# Arabidopsis thaliana Aminoaldehyde dehydrogenase ALDH10A8, chloroplastic (ALDH10A8)

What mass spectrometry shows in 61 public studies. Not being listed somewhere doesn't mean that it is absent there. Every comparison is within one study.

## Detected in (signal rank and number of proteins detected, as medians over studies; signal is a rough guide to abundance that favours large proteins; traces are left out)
- embryo: #230 of 1900 (1 study)
- leaf epidermis: #430 of 3700 (1 study)
- cell suspension culture: #500 of 4800 (1 study)
- leaf epidermis (Arabidopsis thaliana with Fusarium graminearum): #520 of 3600 (1 study)
- seed: #780 of 4600 (2 studies, 640 to 930)
- whole plant: #840 of 4600 (5 studies, 440 to 2700)
- seedling: #930 of 3900 (18 studies, middle half 700 to 1200)
- leaf: #830 of 2600 (14 studies, middle half 700 to 980)
- cultured cells: #980 of 3500 (3 studies, 940 to 1100)
- rosette: #970 of 3100 (4 studies, 490 to 1600)
- root: #1300 of 4800 (7 studies, 540 to 2500)
- dry seed: #1100 of 2800 (1 study)
- shoot: #1400 of 4400 (5 studies, 610 to 3000)
- seedling (Arabidopsis thaliana with Actinacidiphila cocklensis): #1100 of 2400 (1 study)
- seedling (Arabidopsis thaliana with Actinacidiphila bryophytorum): #1300 of 2400 (1 study)
- mature pollen: #2000 of 3700 (1 study)

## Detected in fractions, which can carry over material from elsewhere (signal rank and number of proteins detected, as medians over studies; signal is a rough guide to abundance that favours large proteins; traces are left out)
- cell suspension culture, soluble fraction: #220 of 6000 (1 study)
- hypocotyl, cytosol: #170 of 2900 (1 study)
- cotyledon, soluble fraction: #200 of 1800 (1 study)
- leaf, apoplastic fluid: #240 of 1300 (1 study)
- seed, monosomes: #1400 of 6300 (1 study)

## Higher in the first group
- Arabidopsis thaliana plants | nitrogen starvation vs control with nitrogen, in atg7 knockout | 1.5× (n=4)
- Arabidopsis thaliana plants | nitrogen starvation vs control with nitrogen, in atg8 nine-gene mutant | 1.6× (n=4)

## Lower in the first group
- Arabidopsis thaliana suspension cell cultures | phosphate vs phosphate-starved | 1.5× (n=4)